## Mycobacterium tuberculosis Universal stress protein Rv2623 (Rv2623) [P9WFD7]

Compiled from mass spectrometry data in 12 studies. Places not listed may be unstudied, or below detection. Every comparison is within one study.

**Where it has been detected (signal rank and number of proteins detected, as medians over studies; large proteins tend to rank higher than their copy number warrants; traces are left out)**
* cultured cells: #17 of 2000 (11 studies, middle half 10 to 84)

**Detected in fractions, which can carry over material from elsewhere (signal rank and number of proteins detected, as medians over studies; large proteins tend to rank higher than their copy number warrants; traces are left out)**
* cultured cells, culture medium: #8 of 780 (1 study)

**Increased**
* acid stress pH 4.5 vs pH 6.5, in culture filtrate of Mycobacterium tuberculosis clinical isolate S169 cultures: 3.2x (n=3)

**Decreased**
* zinc-limited vs zinc-replete medium, in Mycobacterium tuberculosis H37Rv cultures in Sauton's medium: 3.1x (n=3)
* corramycin (0.125x MIC, 5 d) vs DMSO, in Mycobacterium tuberculosis H37Ra cells grown in 7H9 medium with OADC: 3.2x (n=4)
* acid stress pH 4.5 vs pH 6.5, in cell lysate of Mycobacterium tuberculosis clinical isolate S169 cultures: 18x (n=3)
* streptomycin and telaprevir vs streptomycin alone, in culture supernatant of Mycobacterium tuberculosis: 1.6x (n=3)